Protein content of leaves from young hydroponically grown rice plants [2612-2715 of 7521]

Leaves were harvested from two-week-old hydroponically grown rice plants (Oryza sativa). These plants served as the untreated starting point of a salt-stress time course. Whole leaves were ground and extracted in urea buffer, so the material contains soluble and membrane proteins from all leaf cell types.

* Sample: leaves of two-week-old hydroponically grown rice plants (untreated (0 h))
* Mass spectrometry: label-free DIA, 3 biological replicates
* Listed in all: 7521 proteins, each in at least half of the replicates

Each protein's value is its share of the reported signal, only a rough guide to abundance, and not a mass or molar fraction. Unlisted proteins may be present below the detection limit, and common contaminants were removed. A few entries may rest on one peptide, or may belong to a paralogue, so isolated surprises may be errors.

gene	name	amount (ppm)	found_in
OsJ_17642	NmrA-like domain-containing protein	55	3/3
AGO4B	Protein argonaute 4B	55	3/3
SEC10	Exocyst complex component 5	55	3/3
Os12g0601200	Os12g0601200 protein	55	3/3
P0496C02.127	Ubiquitin carboxyl-terminal hydrolase	55	3/3
OsJ_04503	ABC transporter B family member 26, chloroplastic	55	3/3
Os01g0196600	Nucleotide diphosphatase	55	3/3
Os07g0477500	Os07g0477500 protein	55	3/3
OsJ_35326	Uncharacterized protein	55	3/3
OsJ_32493	PH domain-containing protein	55	3/3
Os11g0438700	Os11g0438700 protein	55	3/3
OSJNBa0012K14.14	Mec-8	55	3/3
Os02g0174200	Os02g0174200 protein	55	3/3
OSJNBa0079B15.20	Os03g0765400 protein	55	3/3
Os03g0252100	Os03g0252100 protein	55	3/3
Os04g0688300	Peroxidase	55	3/3
OSJNBa0022C08.20	Glycine rich protein	55	3/3
CSN6	COP9 signalosome complex subunit 6	55	3/3
Os08g0559000	F1F0-ATPase inhibitor protein	54	3/3
OJ9990_A01.104	Os08g0162600 protein	54	3/3
Os05g0597200	Os05g0597200 protein	54	3/3
Os01g0524700	Os01g0524700 protein	54	3/3
CYP93G1	Cytochrome P450 93G1	54	3/3
Os03g0214000	Purple acid phosphatase	54	3/3
OsJ_35341	Peptidase S59 domain-containing protein	54	3/3
Os08g0524000	Signal recognition particle receptor subunit beta	54	3/3
Os12g0138900	2-isopropylmalate synthase	54	3/3
P0512H04.9-1	Os09g0346700 protein	54	3/3
OSJNBb0024N19.16	Os03g0685900 protein	54	3/3
Os03g0818100	Multiple inositol polyphosphate phosphatase 1	54	3/3
P0516D04.31	Protein kinase domain-containing protein	54	3/3
ABCG36	ABC transporter G family member 36	54	3/3
Os09g0505300	Acyl-[acyl-carrier-protein] hydrolase	54	3/3
OSJNBa0057M23.139	Phospholipase A2, activating protein	54	3/3
HDAC1	Histone deacetylase 1	54	3/3
Os01g0940700	Os01g0940700 protein	54	3/3
Os01g0276800	Glucosidase 2 subunit beta	54	3/3
TRN1	Transportin-1	54	3/3
Os11g0147800	Os11g0147800 protein	54	3/3
OsLKR/SDH	Lysine ketoglutarate reductase/saccharopine dehydrogenase	54	3/3
OPR11	Putative 12-oxophytodienoate reductase 11	54	3/3
Os09g0255266	beta-fructofuranosidase	54	3/3
Os03g0200800	Os03g0200800 protein	54	3/3
Os02g0820400	Os02g0820400 protein	54	3/3
OSJNBb0070O09.4	Os03g0681900 protein	54	3/3
Os07g0445600	Os07g0445600 protein	54	2/3
OJ1743A09.5	Beta-1,3-glucanase	54	3/3
Os03g0730000	Os03g0730000 protein	54	3/3
XAX1	Beta-1,2-xylosyltransferease XAX1	54	3/3
Os07g0275100	Os07g0275100 protein	54	3/3
OJ1725_H08.13	Geranylgeranyl diphosphate synthase	54	3/3
Os10g0515900	Cytochrome P450	53	3/3
Os03g0307400	Os03g0307400 protein	53	3/3
SSII-2	Soluble starch synthase 2-2, chloroplastic/amyloplastic	53	3/3
Os07g0548900	Os07g0548900 protein	53	3/3
OsJ_32161	Myb-like domain-containing protein	53	3/3
NOL	Chlorophyll(ide) b reductase NOL, chloroplastic	53	3/3
Os12g0171100	Os12g0171100 protein	53	3/3
P0406D01.114	Exocyst complex component Sec8	53	3/3
OsJ_30772	Tr-type G domain-containing protein	53	3/3
OsJ_33894	Protein transport protein Sec24-like CEF	53	3/3
LOC_Os10g35070	Alpha-galactosidase	53	3/3
OsJ_34549	RRM domain-containing protein	53	3/3
Os03g0189400	alcohol dehydrogenase	53	3/3
Os04g0350100	Cysteine proteinase inhibitor 10	53	3/3
Os10g0516300	Electron transfer flavoprotein-ubiquinone oxidoreductase, mitochondrial	53	3/3
Os08g0492100	Os08g0492100 protein	53	3/3
OsJ_04376	Pectin acetylesterase	53	3/3
OsJ_04629	Aspartokinase	53	3/3
Os10g0159600	Os10g0159600 protein	53	3/3
OsJ_06679	DUF7906 domain-containing protein	53	3/3
Os05g0273800	Os05g0273800 protein	53	3/3
OsJ_16146	Uncharacterized protein	53	3/3
Os10g0443200	Os10g0443200 protein	53	3/3
Os11g0242100	Non-lysosomal glucosylceramidase	53	3/3
Os03g0802700	DEAD-box ATP-dependent RNA helicase 27	53	3/3
Os07g0631100	Transcription elongation factor 1 homolog	53	3/3
OsJ_05234	DUF1995 domain-containing protein	53	3/3
Os12g0407500	Os12g0407500 protein	53	3/3
Os12g0405200	Os12g0405200 protein	53	3/3
PRP1	Proline-rich protein	53	3/3
Os06g0320100	CDK5 activator-binding protein-like	53	3/3
P0616D06.127-1	Oligouridylate binding protein	53	3/3
Os04g0421900	Exocyst complex component SEC5	52	3/3
OsJ_30048	alpha-L-fucosidase	52	3/3
Os01g0555300	Os01g0555300 protein	52	3/3
PYL10	Abscisic acid receptor PYL10	52	3/3
P0617A09.7-2	Mitochondrial aldehyde dehydrogenase ALDH2a	52	3/3
CLPC3	Chaperone protein ClpC3, chloroplastic	52	3/3
Os06g0210200	N-acyl-aliphatic-L-amino acid amidohydrolase	52	3/3
Os03g0381300	Co-chaperone protein p23	52	3/3
OSJNBa0004B24.1	RNA binding protein	52	3/3
Os03g0251500	V-type proton ATPase subunit a	52	3/3
OSJNBa0027J18.15	Os03g0734300 protein	52	3/3
Os01g0866600	Os01g0866600 protein	52	3/3
PP2A4	Serine/threonine-protein phosphatase PP2A-4 catalytic subunit	52	3/3
Os05g0458100	peptidylprolyl isomerase	52	3/3
Os08g0208200	Os08g0208200 protein	52	3/3
Os01g0610100	Os01g0610100 protein	52	3/3
Os05g0357600	GTP binding protein	52	3/3
OsJ_21007	Nitrate-induced NOI protein	52	3/3
OSJNBb0031B09.22	lycopene beta-cyclase	52	3/3
Os01g0736900	Reticulon-like protein	52	3/3
Os05g0103100	Os05g0103100 protein	52	3/3